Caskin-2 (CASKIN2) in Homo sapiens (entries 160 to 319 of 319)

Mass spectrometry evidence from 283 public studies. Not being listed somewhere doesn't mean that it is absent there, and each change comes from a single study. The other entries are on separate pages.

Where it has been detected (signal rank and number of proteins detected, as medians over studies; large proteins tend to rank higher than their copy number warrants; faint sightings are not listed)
MIA PaCa-2 cells — rank 4600 of 7000 (3 studies, 3900 to 5100)
GAMG cells — rank 4700 of 7400 (1 study)
aortic endothelial cells — rank 5100 of 8600 (1 study)
PANC-1 cells — rank 4900 of 7800 (3 studies, 3500 to 5600)
A549 cells (Homo sapiens with Simian adenovirus Y25 with Severe acute respiratory syndrome coronavirus 2) — rank 4400 of 6400 (1 study)
head and neck squamous cell carcinoma tumor — rank 5300 of 9200 (1 study)
hTERT RPE-1 cells — rank 5000 of 7800 (2 studies, 4300 to 5600)
U2OS cells — rank 5100 of 8300 (4 studies, 4700 to 5500)
DLD-1 cells — rank 5400 of 9300 (2 studies, 4900 to 6000)
brain endothelial cells — rank 5200 of 8500 (1 study)
GSC456 glioblastoma stem cells — rank 4700 of 7000 (1 study)
urothelial cells — rank 4900 of 7500 (1 study)
SNU-C5 cells — rank 5100 of 8000 (1 study)
SNU-C5 cells (Homo sapiens with Escherichia coli) — rank 5500 of 9100 (1 study)
urothelial cells (Homo sapiens with BK polyomavirus) — rank 5000 of 7500 (1 study)
PSN1 cells — rank 5400 of 8900 (1 study)
SW1463 cells — rank 5400 of 8600 (1 study)
ovarian tumor — rank 5300 of 8100 (2 studies, 4500 to 6000)
NCI-H660 cells — rank 5700 of 9500 (1 study)
cancer cell lines — rank 5000 of 7300 (1 study)
Merkel cell carcinoma xenograft tumor (Homo sapiens with Mus musculus) — rank 6100 of 11000 (1 study)
liver endothelial cells — rank 5500 of 8400 (1 study)
HMC3 cells — rank 5400 of 8100 (2 studies, 5300 to 5500)
iPSC-derived neural cells — rank 5500 of 8300 (1 study)
Flp-In T-REx 293 cells — rank 5500 of 8300 (1 study)
RC-K8 cells — rank 5400 of 7800 (1 study)
HT-1080 cells — rank 5600 of 8500 (2 studies, 5500 to 5700)
JJN-3 cells — rank 5700 of 8400 (1 study)
COR-L24 cells — rank 5900 of 8500 (1 study)
T-REx-293 cells — rank 6200 of 8900 (1 study)
colorectal tumor — rank 6800 of 10000 (1 study)

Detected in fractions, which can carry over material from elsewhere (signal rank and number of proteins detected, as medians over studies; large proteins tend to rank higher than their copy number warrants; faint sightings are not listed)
engineered vascular tissue, ECM-enriched extract (guanidine) — rank 450 of 7800 (1 study)
engineered vascular tissue, soluble extract — rank 630 of 8100 (1 study)
cerebral cortex, microvessels — rank 1000 of 6100 (1 study)

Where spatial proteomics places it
cytosol, including cytoskeleton — HCC827 cells, MCF7 cells, NCI-H322 cells
cytosol — NCI-H2009 cells, SGBS preadipocytes
plasma membrane (UniProt gives cytoplasm) — HEK293 cells, A549 cells

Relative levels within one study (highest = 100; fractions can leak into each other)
MCF7 cells 100, LCC2 cells 82, SK-BR-3 cells 80, HCC1954 cells 68, down to BT-549 cells 45
MCF7 cells 100, CAL-51 cells 94, BT-20 cells 76, HCC1419 cells 76, down to SUM149PT cells 53
MDA-MB-453 cells 100, HCC2157 cells 93, HCC1937 cells 75, MDA-MB-468 cells 73, down to BT-549 cells 49
Kasumi-2 cells 100, MHH-CALL-3 cells 95, MOLT-4 cells 88, RCH-ACV cells 88, down to HPB-ALL cells 24
HUVEC 100, iPSC-derived endothelial cells 47, induced pluripotent stem cells 13
MCF7 cells 100, SK-MEL-147 cells 30, LPS141 cells 28, A431 cells 23, down to SK-MEL-2 cells 8
AsPC-1 cells 100, PANC-1 cells 76, Panc 10.05 cells 63, MIA PaCa-2 cells 56, down to HPAC cells 9
fractions of HEK293T cells: whole 100, microsomes 75, SEC61b-positive ER membrane vesicles 25

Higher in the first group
SARS-CoV infection vs mock, both vehicle-treated — primary normal human bronchial epithelial cells (NHBE) grown in culture — quantified only in SARS-CoV vehicle (n=6)
SARS-CoV-2 infection vs mock, both vehicle-treated — primary normal human bronchial epithelial cells (NHBE) grown in culture — quantified only in SARS-CoV-2 vehicle (n=6)
gefitinib-resistant HCC827/GR vs parental HCC827 — human HCC827 lung adenocarcinoma cells — 2.1-fold (n=3)
HNF4A DNA-binding domain deletion vs wild type, at day 9 — hepatic progenitor cells (day 9 of differentiation) derived from human embryonic stem cells — quantified only in Day 9 DBD mutant (n=4)
iPSC-derived endothelial cells (day 21) vs undifferentiated iPSCs — human iPSC-derived endothelial cells vs human induced pluripotent stem cells — 3.8-fold (n=3)
day 17 of differentiation vs day 0 — human induced pluripotent stem cells differentiated into keratinocytes in culture — 1.5-fold (n=5)
passage 0 vs day 17 of differentiation — human induced pluripotent stem cells differentiated into keratinocytes in culture — 2-fold (n=5)
day 7 of differentiation vs day 0 iPSCs — human Ff-I01 iPSCs differentiated into hepatocyte-like cells in 2D culture — 2.3-fold (n=3)
day 9 of differentiation vs day 0 iPSCs — human Ff-I01 iPSCs differentiated into hepatocyte-like cells in 2D culture — 1.9-fold (n=3)
day 11 of differentiation vs day 0 iPSCs — human Ff-I01 iPSCs differentiated into hepatocyte-like cells in 2D culture — 1.7-fold (n=3)
day 13 of differentiation vs day 0 iPSCs — human Ff-I01 iPSCs differentiated into hepatocyte-like cells in 2D culture — 1.6-fold (n=3); this study has 2 more such comparisons
chronic BRAF-inhibitor resistant vs parental, both DMSO-treated — human K029A melanoma cells — 1.5-fold (n=3)
differentiation day 3 (72 h) vs proliferating myoblasts (day -1) — immortalized human KM155C25 skeletal muscle satellite cells — 1.4-fold (n=3)
differentiation day 4 (96 h) vs proliferating myoblasts (day -1) — immortalized human KM155C25 skeletal muscle satellite cells — 1.4-fold (n=3)
EZH2 inhibitor vs DMSO — human OCI-Ly18 diffuse large B cell lymphoma cells — quantified only in EZH2 inhibitor (n=4)
triciribine (24 h) vs DMSO (24 h) — human P12-ICHIKAWA T-cell acute lymphoblastic leukemia cells — 1.6-fold (n=4)
5 uM brequinar (24 h) vs DMSO — human PaTu-8988T pancreatic cancer cells — 1.3-fold (n=3)
PC3 prostate cancer cells vs benign RWPE-1 cells, both in MEM — human PC3 prostate cancer cells vs human RWPE-1 benign prostate epithelial cells — 2.3-fold (n=3)
laminar shear stress vs static — human umbilical vein endothelial cells (HUVEC) cultured under flow or static conditions — 2.5-fold (n=4)
laminar vs oscillatory shear stress — human umbilical vein endothelial cells (HUVEC) cultured under flow or static conditions — 2.9-fold (n=4)
reconditioning with whole blood vs decellularized — tissue-engineered human veins — 1.6-fold (n=15)

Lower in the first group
thalidomide-degrader-resistant vs parental — human A1847 ovarian cancer cells — quantified only in parental (n=4)
cortical organoids (IDMA medium) vs undifferentiated iPSCs — 10-week cortical organoids differentiated from human induced pluripotent stem cells vs human induced pluripotent stem cells (UCLiOO017-A-1 line) — quantified only in iPSC (n=3)
5 µM FRB56 vs untreated — patient-derived GNS166 glioma stem cells cultured as adherent neural stem cell cultures — 1.6-fold (n=4)
CB039 (24 h) vs DMSO — human HCT-116 colon cancer cells — 1.5-fold (n=4)
miR-34a vs negative control siRNA — human HEK293T cells — 1.6-fold (n=5)
abasic-modified miR-34a vs negative control siRNA — human HEK293T cells — 1.6-fold (n=5)
PHD2 and GSTP1 double knockout vs control — human HT29 colorectal cancer cells — 1.6-fold (n=3)
Inflachromene (5 days) vs untreated — proliferative early-passage human IMR90 lung fibroblasts — 1.8-fold (n=3)
induced hepatocytes vs iPSCs, both control — induced hepatocytes differentiated from human iPSCs in culture vs human induced pluripotent stem cells — 1.7-fold (n=5)
Ngn2-induced neurons (18 days) vs hiPSCs — human hiPSC-derived Ngn2-induced neurons vs human hiPSCs — 1.7-fold (n=2)
day 4 vs day 0 of neuronal differentiation — H9 human embryonic stem cells differentiating into induced neurons by NGN2 induction — 1.7-fold (n=2)
day 6 vs day 0 of neuronal differentiation — H9 human embryonic stem cells differentiating into induced neurons by NGN2 induction — 1.6-fold (n=2)
day 8 vs day 0 of neuronal differentiation — H9 human embryonic stem cells differentiating into induced neurons by NGN2 induction — 1.8-fold (n=2)
day 10 vs day 0 of neuronal differentiation — H9 human embryonic stem cells differentiating into induced neurons by NGN2 induction — 1.7-fold (n=2); this study has 2 more such comparisons
day 3 of neuronal differentiation vs undifferentiated iPSCs — human KOLF2.1J iPSCs differentiated into neurons in culture — 3-fold (n=5)
day 7 of neuronal differentiation vs undifferentiated iPSCs — human KOLF2.1J iPSCs differentiated into neurons in culture — 2.8-fold (n=5)
day 10 of neuronal differentiation vs undifferentiated iPSCs — human KOLF2.1J iPSCs differentiated into neurons in culture — 3-fold (n=5)
day 14 of neuronal differentiation vs undifferentiated iPSCs — human KOLF2.1J iPSCs differentiated into neurons in culture — 5.8-fold (n=5); this study has 2 more such comparisons
LNCaP prostate cancer cells vs benign RWPE-1 cells, both in MEM — human LNCaP prostate cancer cells vs human RWPE-1 benign prostate epithelial cells — 1.7-fold (n=3)
IFN-γ (48 h) vs no IFN-γ, both with negative control siRNA — human NCI-H1944 lung adenocarcinoma cells — 1.4-fold (n=3)
IFN-γ (48 h) vs no IFN-γ, both with PTP4A1 siRNA — human NCI-H1944 lung adenocarcinoma cells — 1.4-fold (n=3)
doxycycline-induced CDS2 knockout vs DMSO vehicle — human OMM2.5 uveal melanoma cells expressing Cas9 with a doxycycline-inducible CDS2 sgRNA — 1.5-fold (n=3)
day 59 duct-like organoids vs day 13 pancreatic progenitors — pancreatic cells differentiated in vitro from human embryonic stem cell line HUES8 — 1.3-fold (n=3)
compound T (48 h) vs DMSO — human PC3 cells — 1.6-fold (n=3)
JNJ-64619178 plus indisulam (96 h) vs DMSO — human PSN1 pancreatic cancer cells — 1.8-fold (n=8)
retinoic acid in 10% FBS for 6 days vs undifferentiated — human SH-SY5Y neuroblastoma cells — 1.6-fold (n=3)
hypoxia vs normoxia, both at pH 7.4 — human SW1222 colorectal cancer cells — 2.1-fold (n=3)
MVA infection (12 h) vs mock-infected (12 h) — PMA-differentiated human THP-1 macrophages — 1.3-fold (n=2)
MVA infection with cytosine arabinoside (12 h) vs mock-infected (12 h) — PMA-differentiated human THP-1 macrophages — 1.3-fold (n=2)
TBXT-inhibiting DARPin D4 vs control DARPin E3_5, both with non-targeting sgRNA — human UM-Chor1 chordoma cells expressing Cas9 — 2.1-fold (n=3)
TBXT-inhibiting DARPin D4 vs control DARPin E3_5, both with IGFBP3 knockout — human UM-Chor1 chordoma cells expressing Cas9 — 4.8-fold (n=3)

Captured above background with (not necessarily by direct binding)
IQGAP3 promoter region 1 DNA pull-down vs control pull-down — biotinylated DNA pull-downs from nuclear extracts of human glioblastoma stem cells — quantified only in promoter region 1 (n=2)
PSMA4-miniTurbo pull-down vs miniTurbo-only control pull-down, both untreated — streptavidin pull-downs of biotinylated proteins from human HEK293 (Flp-In T-REx) cells expressing PSMA4-miniTurbo vs streptavidin pull-downs of biotinylated proteins from human HEK293 (Flp-In T-REx) cells expressing miniTurbo alone — 5.9-fold (n=4)
LYN-miniTurbo pull-down vs GFP-miniTurbo, both DMSO — streptavidin pull-downs of miniTurbo proximity labelling in human Flp-In T-REx 293 cells — 5-fold (n=3)
TRMT112-BirA* pull-down vs BirA* alone — BioID streptavidin pull-downs from human HEK293T cells — quantified only in TRMT112 WT (n=5)
TRMT112-BirA* pull-down vs eGFP-BirA* — BioID streptavidin pull-downs from human HEK293T cells — quantified only in TRMT112 WT (n=5)
Kv1.3-TurboID fusion pull-down vs non-TurboID control pull-down — streptavidin pull-downs of biotinylated proteins from human Jurkat T cells — quantified only in Kv1.3-TurboID (n=3)
MCAM-BirA*-HA pull-down vs Lyn11-BirA*-HA pull-down — BioID streptavidin pull-downs from human melanoma cells — 3-fold (n=3)

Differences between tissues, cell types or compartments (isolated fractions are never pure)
fibroblasts vs iPSCs — Homo sapiens — 1.5-fold lower (n=3)
foreskin fibroblasts vs H9 embryonic stem cells — Homo sapiens — 1.4-fold lower (n=3)
foreskin fibroblasts vs HS980 embryonic stem cells — Homo sapiens — 1.4-fold lower (n=3)
microsomes vs cell lysate — human HEK293T cells expressing cleavable epitope-tagged SEC61b — 1.3-fold lower (n=3)
HUVECs vs iPSCs — Homo sapiens — 7.3-fold higher (n=3)
30,000 g pellet vs 10,000 g pellet — extracellular vesicles from conditioned medium of human Jurkat cells — 1.8-fold higher (n=3)
100,000 g pellet vs 10,000 g pellet — extracellular vesicles from conditioned medium of human Jurkat cells — 5.3-fold higher (n=3)

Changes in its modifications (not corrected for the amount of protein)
K1164 acetylation (Q8WXE0): MS-275 (3 µM, 6 h) vs untreated — human HAP1 cells — 1.3-fold lower (n=3)
K1164 acetylation (Q8WXE0): MS-275 (3 µM, 24 h) vs untreated — human HAP1 cells — 1.6-fold lower (n=3)
S1135 phosphorylation (Q8WXE0): 10% serum (10 min) vs untreated — human BT-474 cells — 15-fold higher (n=4)
S1135 phosphorylation (Q8WXE0): 10% serum (10 min) vs untreated — human DLD-1 cells — 37-fold lower (n=4)
S358 phosphorylation (Q8WXE0): 10% serum (10 min) vs untreated — human BT-474 cells — 2.2-fold lower (n=4)
S358 phosphorylation (Q8WXE0): 10% serum (10 min) vs untreated — human cardiac myocytes (HCM) in culture — 5.2-fold higher (n=4)
S358 phosphorylation (Q8WXE0): Prostetin (250 nM, 1 h) vs DMSO, both stimulated with bFGF — human D425 medulloblastoma cells — 1.6-fold lower (n=3)
S358 phosphorylation (Q8WXE0): 10% serum (10 min) vs untreated — human DLD-1 cells — 4.1-fold higher (n=4)
S358 phosphorylation (Q8WXE0): 10% serum (10 min) vs untreated — human HepG2 cells — 2.8-fold higher (n=4)
S358 phosphorylation (Q8WXE0): 10% serum (10 min) vs untreated — human ML-1 cells — 4.9-fold higher (n=4)
S396 phosphorylation (Q8WXE0): 10% serum (10 min) vs untreated — human HaCaT cells — 1.6-fold higher (n=4)
S396 phosphorylation (Q8WXE0): glucagon vs vehicle — human hepatocellular carcinoma cells, phosphopeptide-enriched — 2.1-fold lower (n=4)
S396 phosphorylation (Q8WXE0): USP7 inhibitor (2 h) vs untreated — human retinal pigment epithelial cells — 1.5-fold higher (n=3)
S396 phosphorylation (Q8WXE0): USP7 inhibitor (4 h) vs untreated — human retinal pigment epithelial cells — 2.4-fold higher (n=2)
S396 phosphorylation (Q8WXE0): okadaic acid vs untreated — human retinal pigment epithelial cells — 1.5-fold higher (n=3)
S396 phosphorylation (Q8WXE0): DYRK1B-SFB overexpression (doxycycline, 36 h) vs DYRK1B control line — human RPE1 epithelial cells — 1.6-fold lower (n=2)
S403 phosphorylation (Q8WXE0): hypoxia and glucose deprivation vs normoxia and glucose-replete — human 5637 bladder cancer cells — 1.6-fold higher (n=3)
S403 phosphorylation (Q8WXE0): 10% serum (10 min) vs untreated — human cardiac myocytes (HCM) in culture — 2.2-fold higher (n=4)
S403 phosphorylation (Q8WXE0): 2 µM rosiglitazone vs solvent control — differentiated human SGBS adipocytes at day 12 — 3.6-fold lower (n=4)
S471 phosphorylation (Q8WXE0): 30 min anti-IgM stimulation vs unstimulated, both with DMSO solvent — human BL-2 Burkitt lymphoma cells — 1.7-fold higher (n=2)
S471 phosphorylation (Q8WXE0): CRP-XL (10 µg/ml, 5 min) vs resting — washed blood platelets from healthy adult volunteers — 3.3-fold higher (n=5)
S471 phosphorylation (Q8WXE0): 10% serum (10 min) vs untreated — human BT-474 cells — 1.8-fold higher (n=4)
S471 phosphorylation (Q8WXE0): 10% serum (10 min) vs untreated — human cardiac myocytes (HCM) in culture — 4.2-fold higher (n=4)
S471 phosphorylation (Q8WXE0): 10% serum (10 min) vs untreated — human DLD-1 cells — 3-fold higher (n=4)
S471 phosphorylation (Q8WXE0): 10% serum (10 min) vs untreated — human ML-1 cells — 4.1-fold higher (n=4)
S471 phosphorylation (Q8WXE0): 10 µM L41 (72 h) vs untreated — human U251 glioblastoma cells — 1.9-fold higher (n=4)
S471 phosphorylation (Q8WXE0): 1 µM ALGERNON (72 h) vs untreated — human U251 glioblastoma cells — 3.3-fold higher (n=4)
S695 phosphorylation (Q8WXE0): 10% serum (10 min) vs untreated — human cardiac myocytes (HCM) in culture — 1.8-fold lower (n=4)
S695 phosphorylation (Q8WXE0): DYRK1B-SFB overexpression (doxycycline, 36 h) vs DYRK1B control line — human RPE1 epithelial cells — 1.3-fold lower (n=2)
S697 phosphorylation (Q8WXE0): activation for 6 h vs unstimulated — human Jurkat T cells — 1.6-fold lower (n=3)
S697 phosphorylation (Q8WXE0): activation for 18 h vs unstimulated — human Jurkat T cells — 3.9-fold lower (n=3)
S697 phosphorylation (Q8WXE0): cisplatin for 24 h vs untreated, V5-CT45 cells — human OVCAR5 ovarian cancer cells — 3-fold higher (n=4)
S697 phosphorylation (Q8WXE0): DYRK1A(WT)-SFB overexpression vs parental — human RPE-1 retinal pigment epithelial cells — 1.7-fold higher (n=4)
S697 phosphorylation (Q8WXE0): kinase-dead DYRK1A(K188R)-SFB vs wild-type DYRK1A-SFB overexpression — human RPE-1 retinal pigment epithelial cells — 1.7-fold lower (n=4)
S697 and/or S700 phosphorylation (Q8WXE0): monkeypox virus infection (12 h) vs mock — human foreskin fibroblast HFF-1 cells — 1.9-fold lower (n=5)
S697 and/or S700 phosphorylation (Q8WXE0): monkeypox virus infection (24 h) vs mock — human foreskin fibroblast HFF-1 cells — 2.6-fold lower (n=5)
S700 phosphorylation (Q8WXE0): cisplatin for 24 h vs untreated, V5 control cells — human OVCAR5 ovarian cancer cells — 2.5-fold higher (n=4)
S700 phosphorylation (Q8WXE0): cisplatin for 24 h vs untreated, V5-CT45 cells — human OVCAR5 ovarian cancer cells — 2.2-fold higher (n=4)
S705 phosphorylation (Q8WXE0): 10% serum (10 min) vs untreated — human HaCaT cells — 2.7-fold lower (n=4)
S725 phosphorylation (Q8WXE0): CT45 siRNA vs control siRNA, untreated — human 59M ovarian cancer cells — 1.5-fold higher (n=4)
S800 phosphorylation (Q8WXE0): long-term estrogen-deprived (LTED) vs parental, both serum-starved and unstimulated — human MCF7 breast cancer cells — 3-fold higher (n=3)
S842 phosphorylation (Q8WXE0): DYRK1B-SFB overexpression (doxycycline, 36 h) vs DYRK1B control line — human RPE1 epithelial cells — 1.5-fold higher (n=2)
S858 phosphorylation (Q8WXE0): 10% serum (10 min) vs untreated — human cardiac myocytes (HCM) in culture — 2-fold higher (n=4)
S858 phosphorylation (Q8WXE0): DYRK1A(WT)-SFB overexpression vs parental — human RPE-1 retinal pigment epithelial cells — 1.4-fold lower (n=4)
S927 phosphorylation (Q8WXE0): MRTX1257 (24 h) vs DMSO — human NCI-H358 lung cancer cells — 1.9-fold higher (n=4)
S946 phosphorylation (Q8WXE0): MRTX1257 (24 h) vs DMSO — human NCI-H358 lung cancer cells — 1.5-fold lower (n=4)
T989 phosphorylation (Q8WXE0): 4 days vs 0 min of differentiation — human pluripotent stem cells differentiating into cerebral organoids — 1.6-fold lower (n=4)
Y384 phosphorylation (Q8WXE0): 10% serum (10 min) vs untreated — human BT-474 cells — 5.2-fold lower (n=4)
Y826 phosphorylation (Q8WXE0): 10% serum (10 min) vs untreated — human HaCaT cells — 4.1-fold higher (n=4)